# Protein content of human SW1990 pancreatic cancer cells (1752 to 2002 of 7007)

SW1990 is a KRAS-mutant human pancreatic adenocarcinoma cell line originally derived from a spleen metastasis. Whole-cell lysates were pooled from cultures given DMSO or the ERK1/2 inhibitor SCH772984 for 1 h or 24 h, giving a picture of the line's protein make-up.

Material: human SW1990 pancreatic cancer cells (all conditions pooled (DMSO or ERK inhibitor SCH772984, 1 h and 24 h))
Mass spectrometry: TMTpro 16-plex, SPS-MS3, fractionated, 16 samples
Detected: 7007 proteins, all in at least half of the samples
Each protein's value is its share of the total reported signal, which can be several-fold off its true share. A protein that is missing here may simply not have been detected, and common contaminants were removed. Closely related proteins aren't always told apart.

1752. Ragulator complex protein LAMTOR1 (LAMTOR1) [Q6IAA8]	82 ppm
1753. U6 snRNA-associated Sm-like protein LSm2 (LSM2) [Q9Y333]	82 ppm
1754. Matrix metalloproteinase-14 (MMP14) [P50281]	82 ppm
1755. PCI domain-containing protein 2 (PCID2) [Q5JVF3]	82 ppm
1756. Zinc finger CCCH domain-containing protein 4 (ZC3H4) [Q9UPT8]	82 ppm
1757. Interferon-induced GTP-binding protein Mx2 (MX2) [P20592]	82 ppm
1758. ATPase family AAA domain-containing protein 3B (ATAD3B) [Q5T9A4]	82 ppm
1759. Cellular tumor antigen p53 (TP53) [P04637]	81 ppm
1760. Cyclin-dependent kinases regulatory subunit 1 (CKS1B) [P61024]	81 ppm
1761. Trans-Golgi network integral membrane protein 2 (TGOLN2) [O43493]	81 ppm
1762. Kinesin-like protein KIF2A (KIF2A) [O00139]	81 ppm
1763. Nucleolar protein 11 (NOL11) [Q9H8H0]	81 ppm
1764. (E3-independent) E2 ubiquitin-conjugating enzyme (UBE2O) [Q9C0C9]	81 ppm
1765. CCN family member 1 (CCN1) [O00622]	81 ppm
1766. Superkiller complex protein 2 (SKIC2) [Q15477]	81 ppm
1767. Serine/threonine-protein kinase Nek9 (NEK9) [Q8TD19]	81 ppm
1768. Serine/threonine-protein kinase TAO3 (TAOK3) [Q9H2K8]	81 ppm
1769. Adenosine kinase (ADK) [P55263]	81 ppm
1770. Adenylate kinase 4, mitochondrial (AK4) [P27144]	81 ppm
1771. Pyrroline-5-carboxylate reductase 1, mitochondrial (PYCR1) [P32322]	81 ppm
1772. Delta(14)-sterol reductase LBR (LBR) [Q14739]	81 ppm
1773. Protein kinase C and casein kinase substrate in neurons protein 3 (PACSIN3) [Q9UKS6]	81 ppm
1774. Ras-related protein Rab-8A (RAB8A) [P61006]	81 ppm
1775. Proteasome subunit beta type-7 (PSMB7) [Q99436]	81 ppm
1776. Dual specificity mitogen-activated protein kinase kinase 1 (MAP2K1) [Q02750]	81 ppm
1777. Vinexin (SORBS3) [O60504]	81 ppm
1778. Switch-associated protein 70 (SWAP70) [Q9UH65]	81 ppm
1779. Delta(24)-sterol reductase (DHCR24) [Q15392]	80 ppm
1780. Dual E2 ubiquitin-conjugating enzyme/E3 ubiquitin-protein ligase BIRC6 (BIRC6) [Q9NR09]	80 ppm
1781. Methylmalonate-semialdehyde/malonate-semialdehyde dehydrogenase [acylating], mitochondrial (ALDH6A1) [Q02252]	80 ppm
1782. 3'(2'),5'-bisphosphate nucleotidase 1 (BPNT1) [O95861]	80 ppm
1783. Serine/threonine-protein phosphatase PGAM5, mitochondrial (PGAM5) [Q96HS1]	80 ppm
1784. YTH domain-containing family protein 2 (YTHDF2) [Q9Y5A9]	80 ppm
1785. Proteasome subunit beta type-5 (PSMB5) [P28074]	80 ppm
1786. Interferon-inducible double-stranded RNA-dependent protein kinase activator A (PRKRA) [O75569]	80 ppm
1787. Nardilysin (NRDC) [O43847]	80 ppm
1788. Kinesin-like protein KIF23 (KIF23) [Q02241]	80 ppm
1789. DNA topoisomerase 2-beta (TOP2B) [Q02880]	80 ppm
1790. Isocitrate dehydrogenase [NAD] subunit beta, mitochondrial (IDH3B) [O43837]	80 ppm
1791. Small ribosomal subunit protein mS22 (MRPS22) [P82650]	80 ppm
1792. ATP-dependent RNA helicase DDX54 (DDX54) [Q8TDD1]	80 ppm
1793. Serine/arginine-rich splicing factor 5 (SRSF5) [Q13243]	80 ppm
1794. Monofunctional C1-tetrahydrofolate synthase, mitochondrial (MTHFD1L) [Q6UB35]	80 ppm
1795. Peptidyl-prolyl cis-trans isomerase H (PPIH) [O43447]	80 ppm
1796. Deubiquitinating protein VCPIP1 (VCPIP1) [Q96JH7]	79 ppm
1797. Nucleolar complex protein 2 homolog (NOC2L) [Q9Y3T9]	79 ppm
1798. Transmembrane emp24 domain-containing protein 2 (TMED2) [Q15363]	79 ppm
1799. Nucleolysin TIAR (TIAL1) [Q01085]	79 ppm
1800. Pre-mRNA-splicing factor SYF1 (XAB2) [Q9HCS7]	79 ppm
1801. Zinc finger and BTB domain-containing protein 24 (ZBTB24) [O43167]	79 ppm
1802. Triokinase/FMN cyclase (TKFC) [Q3LXA3]	79 ppm
1803. AH receptor-interacting protein (AIP) [O00170]	79 ppm
1804. Endoplasmic reticulum-Golgi intermediate compartment protein 1 (ERGIC1) [Q969X5]	79 ppm
1805. WD repeat-containing protein 3 (WDR3) [Q9UNX4]	79 ppm
1806. Transcriptional repressor protein YY1 (YY1) [P25490]	79 ppm
1807. DnaJ homolog subfamily B member 6 (DNAJB6) [O75190]	79 ppm
1808. DBIRD complex subunit ZNF326 (ZNF326) [Q5BKZ1]	79 ppm
1809. Pre-mRNA 3'-end-processing factor FIP1 (FIP1L1) [Q6UN15]	79 ppm
1810. Luc7-like protein 3 (LUC7L3) [O95232]	78 ppm
1811. Chromodomain-helicase-DNA-binding protein 8 (CHD8) [Q9HCK8]	78 ppm
1812. Lysosomal acid glucosylceramidase (GBA1) [P04062]	78 ppm
1813. Centrosomal protein of 290 kDa (CEP290) [O15078]	78 ppm
1814. Ubiquitin carboxyl-terminal hydrolase 34 (USP34) [Q70CQ2]	78 ppm
1815. Coatomer subunit gamma-2 (COPG2) [Q9UBF2]	78 ppm
1816. Mini-chromosome maintenance complex-binding protein (MCMBP) [Q9BTE3]	78 ppm
1817. Negative elongation factor E (NELFE) [P18615]	78 ppm
1818. COP9 signalosome complex subunit 6 (COPS6) [Q7L5N1]	78 ppm
1819. Bcl-2-like protein 1 (BCL2L1) [Q07817]	78 ppm
1820. Enoyl-CoA delta isomerase 2 (ECI2) [O75521]	78 ppm
1821. Cytoplasmic aconitate hydratase (ACO1) [P21399]	77 ppm
1822. WD repeat and FYVE domain-containing protein 1 (WDFY1) [Q8IWB7]	77 ppm
1823. Diphosphomevalonate decarboxylase (MVD) [P53602]	77 ppm
1824. Sorting and assembly machinery component 50 homolog (SAMM50) [Q9Y512]	77 ppm
1825. Supervillin (SVIL) [O95425]	77 ppm
1826. Hyaluronan mediated motility receptor (HMMR) [O75330]	77 ppm
1827. Cleavage and polyadenylation specificity factor subunit 7 (CPSF7) [Q8N684]	77 ppm
1828. Argininosuccinate lyase (ASL) [P04424]	77 ppm
1829. Zinc phosphodiesterase ELAC protein 2 (ELAC2) [Q9BQ52]	77 ppm
1830. Transportin-2 (TNPO2) [O14787]	77 ppm
1831. ATP-dependent Clp protease proteolytic subunit, mitochondrial (CLPP) [Q16740]	77 ppm
1832. Oligoribonuclease, mitochondrial (REXO2) [Q9Y3B8]	77 ppm
1833. Extracellular sulfatase Sulf-2 (SULF2) [Q8IWU5]	77 ppm
1834. Ras-related protein Rab-21 (RAB21) [Q9UL25]	77 ppm
1835. E3 ubiquitin-protein ligase TRIP12 (TRIP12) [Q14669]	76 ppm
1836. Ankyrin-1 (ANK1) [P16157]	76 ppm
1837. Aspartate--tRNA ligase, mitochondrial (DARS2) [Q6PI48]	76 ppm
1838. Small acidic protein (SMAP) [O00193]	76 ppm
1839. Phosphatidylinositol-3-phosphatase SAC1 (SACM1L) [Q9NTJ5]	76 ppm
1840. Serine/threonine-protein kinase WNK1 (WNK1) [Q9H4A3]	76 ppm
1841. Pre-mRNA-splicing factor ATP-dependent RNA helicase PRP16 (DHX38) [Q92620]	76 ppm
1842. MICOS complex subunit MIC19 (CHCHD3) [Q9NX63]	76 ppm
1843. Gephyrin (GPHN) [Q9NQX3]	76 ppm
1844. Multifunctional procollagen lysine hydroxylase and glycosyltransferase LH3 (PLOD3) [O60568]	76 ppm
1845. V-type proton ATPase subunit H (ATP6V1H) [Q9UI12]	76 ppm
1846. Guanylate-binding protein 1 (GBP1) [P32455]	76 ppm
1847. Replication protein A 14 kDa subunit (RPA3) [P35244]	76 ppm
1848. Thioredoxin-like protein 1 (TXNL1) [O43396]	76 ppm
1849. Mucin-1 (MUC1) [P15941]	76 ppm
1850. Succinyl-CoA:3-ketoacid coenzyme A transferase 1, mitochondrial (OXCT1) [P55809]	75 ppm
1851. Splicing factor U2AF 35 kDa subunit (U2AF1) [Q01081]	75 ppm
1852. Charged multivesicular body protein 7 (CHMP7) [Q8WUX9]	75 ppm
1853. Alpha-centractin (ACTR1A) [P61163]	75 ppm
1854. LRP chaperone MESD (MESD) [Q14696]	75 ppm
1855. TIP41-like protein (TIPRL) [O75663]	75 ppm
1856. General transcription factor 3C polypeptide 4 (GTF3C4) [Q9UKN8]	75 ppm
1857. Chromosome-associated kinesin KIF4A (KIF4A) [O95239]	75 ppm
1858. DNA-directed RNA polymerases I and III subunit RPAC1 (POLR1C) [O15160]	75 ppm
1859. Acetoacetyl-CoA synthetase (AACS) [Q86V21]	75 ppm
1860. [Pyruvate dehydrogenase [acetyl-transferring]]-phosphatase 1, mitochondrial (PDP1) [Q9P0J1]	74 ppm
1861. Protein SDA1 homolog (SDAD1) [Q9NVU7]	74 ppm
1862. Uridine phosphorylase 1 (UPP1) [Q16831]	74 ppm
1863. Nuclear pore glycoprotein p62 (NUP62) [P37198]	74 ppm
1864. Sodium-coupled neutral amino acid symporter 1 (SLC38A1) [Q9H2H9]	74 ppm
1865. Cytochrome c1, heme protein, mitochondrial (CYC1) [P08574]	74 ppm
1866. Protein S100-A2 (S100A2) [P29034]	74 ppm
1867. Endothelial differentiation-related factor 1 (EDF1) [O60869]	74 ppm
1868. Involucrin (IVL) [P07476]	74 ppm
1869. CD151 antigen (CD151) [P48509]	74 ppm
1870. Complement decay-accelerating factor (CD55) [P08174]	74 ppm
1871. Exosome complex component RRP42 (EXOSC7) [Q15024]	74 ppm
1872. SNW domain-containing protein 1 (SNW1) [Q13573]	74 ppm
1873. GRB10-interacting GYF protein 2 (GIGYF2) [Q6Y7W6]	74 ppm
1874. Glutaredoxin-related protein 5, mitochondrial (GLRX5) [Q86SX6]	74 ppm
1875. Pachytene checkpoint protein 2 homolog (TRIP13) [Q15645]	74 ppm
1876. UDP-glucose 4-epimerase (GALE) [Q14376]	74 ppm
1877. Polyadenylate-binding protein 2 (PABPN1) [Q86U42]	74 ppm
1878. Transformer-2 protein homolog beta (TRA2B) [P62995]	74 ppm
1879. E3 ubiquitin-protein ligase listerin (LTN1) [O94822]	74 ppm
1880. Armadillo repeat-containing protein 6 (ARMC6) [Q6NXE6]	74 ppm
1881. Ubiquitin-like modifier-activating enzyme 5 (UBA5) [Q9GZZ9]	74 ppm
1882. Transducin beta-like protein 2 (TBL2) [Q9Y4P3]	74 ppm
1883. E3 ubiquitin-protein ligase HECTD1 (HECTD1) [Q9ULT8]	73 ppm
1884. Large ribosomal subunit protein mL37 (MRPL37) [Q9BZE1]	73 ppm
1885. Heat shock 70 kDa protein 14 (HSPA14) [Q0VDF9]	73 ppm
1886. Histone deacetylase 1 (HDAC1) [Q13547]	73 ppm
1887. Leucine-rich repeat-containing protein 40 (LRRC40) [Q9H9A6]	73 ppm
1888. Hsp70-binding protein 1 (HSPBP1) [Q9NZL4]	73 ppm
1889. Focal adhesion kinase 1 (PTK2) [Q05397]	73 ppm
1890. DIS3-like exonuclease 2 (DIS3L2) [Q8IYB7]	73 ppm
1891. Rabankyrin-5 (ANKFY1) [Q9P2R3]	73 ppm
1892. Centrosomal protein of 131 kDa (CEP131) [Q9UPN4]	73 ppm
1893. SAFB-like transcription modulator (SLTM) [Q9NWH9]	73 ppm
1894. Mitochondrial carrier homolog 1 (MTCH1) [Q9NZJ7]	73 ppm
1895. SAP domain-containing ribonucleoprotein (SARNP) [P82979]	73 ppm
1896. Protein CIP2A (CIP2A) [Q8TCG1]	72 ppm
1897. Serine/threonine-protein phosphatase 6 catalytic subunit (PPP6C) [O00743]	72 ppm
1898. Amidophosphoribosyltransferase (PPAT) [Q06203]	72 ppm
1899. 6-phosphofructo-2-kinase/fructose-2,6-bisphosphatase 2 (PFKFB2) [O60825]	72 ppm
1900. Serine/threonine-protein kinase TAO1 (TAOK1) [Q7L7X3]	72 ppm
1901. Deoxyhypusine synthase (DHPS) [P49366]	72 ppm
1902. Prefoldin subunit 4 (PFDN4) [Q9NQP4]	72 ppm
1903. Arf-GAP with Rho-GAP domain, ANK repeat and PH domain-containing protein 3 (ARAP3) [Q8WWN8]	72 ppm
1904. General transcription factor IIF subunit 1 (GTF2F1) [P35269]	72 ppm
1905. Sickle tail protein homolog (KIAA1217) [Q5T5P2]	72 ppm
1906. SH3 domain-binding protein 1 (SH3BP1) [Q9Y3L3]	72 ppm
1907. Elongator complex protein 1 (ELP1) [O95163]	72 ppm
1908. cAMP-dependent protein kinase catalytic subunit alpha (PRKACA) [P17612]	72 ppm
1909. Pyruvate dehydrogenase protein X component, mitochondrial (PDHX) [O00330]	72 ppm
1910. Tumor susceptibility gene 101 protein (TSG101) [Q99816]	72 ppm
1911. Erlin-1 (ERLIN1) [O75477]	71 ppm
1912. AMP deaminase 2 (AMPD2) [Q01433]	71 ppm
1913. Interferon-induced 35 kDa protein (IFI35) [P80217]	71 ppm
1914. Histone deacetylase 2 (HDAC2) [Q92769]	71 ppm
1915. F-box/LRR-repeat protein 18 (FBXL18) [Q96ME1]	71 ppm
1916. Zinc finger CCCH domain-containing protein 11A (ZC3H11A) [O75152]	71 ppm
1917. DNA-directed RNA polymerases I, II, and III subunit RPABC1 (POLR2E) [P19388]	71 ppm
1918. SR-related and CTD-associated factor 4 (SCAF4) [O95104]	71 ppm
1919. Ubiquitin-like modifier-activating enzyme ATG7 (ATG7) [O95352]	71 ppm
1920. Aldehyde dehydrogenase family 16 member A1 (ALDH16A1) [Q8IZ83]	71 ppm
1921. Cytochrome c oxidase subunit 4 isoform 1, mitochondrial (COX4I1) [P13073]	71 ppm
1922. Small COPII coat GTPase SAR1B (SAR1B) [Q9Y6B6]	71 ppm
1923. DNA ligase 3 (LIG3) [P49916]	71 ppm
1924. Disks large homolog 1 (DLG1) [Q12959]	71 ppm
1925. Zinc finger protein 638 (ZNF638) [Q14966]	71 ppm
1926. Breast cancer anti-estrogen resistance protein 1 (BCAR1) [P56945]	71 ppm
1927. Chromosome alignment-maintaining phosphoprotein 1 (CHAMP1) [Q96JM3]	71 ppm
1928. Glypican-1 (GPC1) [P35052]	71 ppm
1929. Ubiquitin carboxyl-terminal hydrolase 47 (USP47) [Q96K76]	70 ppm
1930. Hepatocyte growth factor receptor (MET) [P08581]	70 ppm
1931. Small ribosomal subunit protein uS5m (MRPS5) [P82675]	70 ppm
1932. H/ACA ribonucleoprotein complex subunit 1 (GAR1) [Q9NY12]	70 ppm
1933. Ubiquitin-protein ligase E3A (UBE3A) [Q05086]	70 ppm
1934. Ribosomal protein uL30-like (RPL7L1) [Q6DKI1]	70 ppm
1935. Beta/gamma crystallin domain-containing protein 1 (CRYBG1) [Q9Y4K1]	70 ppm
1936. Protein disulfide-isomerase A5 (PDIA5) [Q14554]	70 ppm
1937. La-related protein 4 (LARP4) [Q71RC2]	70 ppm
1938. Aspartyl aminopeptidase (DNPEP) [Q9ULA0]	70 ppm
1939. Arf-GAP domain and FG repeat-containing protein 1 (AGFG1) [P52594]	70 ppm
1940. Adapter SH3BGRL (SH3BGRL) [O75368]	70 ppm
1941. Protein Hook homolog 3 (HOOK3) [Q86VS8]	70 ppm
1942. Rab11 family-interacting protein 5 (RAB11FIP5) [Q9BXF6]	70 ppm
1943. Anamorsin (CIAPIN1) [Q6FI81]	70 ppm
1944. Importin subunit alpha-5 (KPNA1) [P52294]	70 ppm
1945. Actin-histidine N-methyltransferase (SETD3) [Q86TU7]	70 ppm
1946. Transmembrane protein 205 (TMEM205) [Q6UW68]	70 ppm
1947. Interferon-induced protein with tetratricopeptide repeats 5 (IFIT5) [Q13325]	69 ppm
1948. Methylosome protein WDR77 (WDR77) [Q9BQA1]	69 ppm
1949. Transcription elongation factor A protein-like 3 (TCEAL3/TCEAL5/TCEAL6) [Q969E4]	69 ppm
1950. Ubiquitin-conjugating enzyme E2 K (UBE2K) [P61086]	69 ppm
1951. HBS1-like protein (HBS1L) [Q9Y450]	69 ppm
1952. Tyrosine-protein kinase CSK (CSK) [P41240]	69 ppm
1953. DNA repair protein XRCC1 (XRCC1) [P18887]	69 ppm
1954. SWI/SNF complex subunit SMARCC1 (SMARCC1) [Q92922]	69 ppm
1955. Phospholipid scramblase 1 (PLSCR1) [O15162]	69 ppm
1956. Density-regulated protein (DENR) [O43583]	69 ppm
1957. Growth factor receptor-bound protein 2 (GRB2) [P62993]	69 ppm
1958. AP-1 complex subunit gamma-like 2 (AP1G2) [O75843]	69 ppm
1959. LIM and calponin homology domains-containing protein 1 (LIMCH1) [Q9UPQ0]	69 ppm
1960. Ataxin-2 (ATXN2) [Q99700]	69 ppm
1961. GMP reductase 2 (GMPR2) [Q9P2T1]	68 ppm
1962. Intraflagellar transport protein 25 homolog (IFT25) [Q9Y547]	68 ppm
1963. LIM and senescent cell antigen-like-containing domain protein 1 (LIMS1) [P48059]	68 ppm
1964. Poly(A)-specific ribonuclease PARN (PARN) [O95453]	68 ppm
1965. GRIP1-associated protein 1 (GRIPAP1) [Q4V328]	68 ppm
1966. Metastasis-associated protein MTA1 (MTA1) [Q13330]	68 ppm
1967. Protein transport protein Sec61 subunit alpha isoform 1 (SEC61A1) [P61619]	68 ppm
1968. UPF0696 protein C11orf68 (C11orf68) [Q9H3H3]	68 ppm
1969. Solute carrier family 2, facilitated glucose transporter member 1 (SLC2A1) [P11166]	68 ppm
1970. Nuclear RNA export factor 1 (NXF1) [Q9UBU9]	68 ppm
1971. dCTP pyrophosphatase 1 (DCTPP1) [Q9H773]	68 ppm
1972. Endoplasmic reticulum transmembrane helix translocase (ATP13A1) [Q9HD20]	68 ppm
1973. Epidermal growth factor receptor kinase substrate 8 (EPS8) [Q12929]	68 ppm
1974. Serine/threonine-protein kinase PRP4 homolog (PRP4K) [Q13523]	68 ppm
1975. NADH dehydrogenase [ubiquinone] flavoprotein 1, mitochondrial (NDUFV1) [P49821]	68 ppm
1976. Proline-rich protein PRCC (PRCC) [Q92733]	68 ppm
1977. 3-hydroxyisobutyryl-CoA hydrolase, mitochondrial (HIBCH) [Q6NVY1]	68 ppm
1978. ADP-ribosylation factor 5 (ARF5) [P84085]	68 ppm
1979. Vacuolar protein sorting-associated protein 45 (VPS45) [Q9NRW7]	68 ppm
1980. Gamma-taxilin (TXLNG) [Q9NUQ3]	68 ppm
1981. Urokinase plasminogen activator surface receptor (PLAUR) [Q03405]	68 ppm
1982. E3 ubiquitin-protein ligase ZNF598 (ZNF598) [Q86UK7]	68 ppm
1983. NudC domain-containing protein 2 (NUDCD2) [Q8WVJ2]	68 ppm
1984. ELKS/Rab6-interacting/CAST family member 1 (ERC1) [Q8IUD2]	67 ppm
1985. L-xylulose reductase (DCXR) [Q7Z4W1]	67 ppm
1986. Sorting nexin-1 (SNX1) [Q13596]	67 ppm
1987. High mobility group protein HMGI-C (HMGA2) [P52926]	67 ppm
1988. STAM-binding protein (STAMBP) [O95630]	67 ppm
1989. All-trans-retinol 13,14-reductase (RETSAT) [Q6NUM9]	67 ppm
1990. Unconventional myosin-VI (MYO6) [Q9UM54]	67 ppm
1991. Nuclear ubiquitous casein and cyclin-dependent kinase substrate 1 (NUCKS1) [Q9H1E3]	67 ppm
1992. Ketosamine-3-kinase (FN3KRP) [Q9HA64]	67 ppm
1993. Midasin (MDN1) [Q9NU22]	67 ppm
1994. Signal transducing adapter molecule 1 (STAM) [Q92783]	67 ppm
1995. Uncharacterized protein C11orf98 (C11orf98) [E9PRG8]	67 ppm
1996. Ethanolamine-phosphate cytidylyltransferase (PCYT2) [Q99447]	66 ppm
1997. Tetratricopeptide repeat protein 1 (TTC1) [Q99614]	66 ppm
1998. BolA-like protein 2 (BOLA2) [Q9H3K6]	66 ppm
1999. Nuclear pore complex protein Nup160 (NUP160) [Q12769]	66 ppm
2000. Exocyst complex component 1 (EXOC1) [Q9NV70]	66 ppm
2001. Transportin-3 (TNPO3) [Q9Y5L0]	66 ppm
2002. Glutamine--fructose-6-phosphate aminotransferase [isomerizing] 2 (GFPT2) [O94808]	66 ppm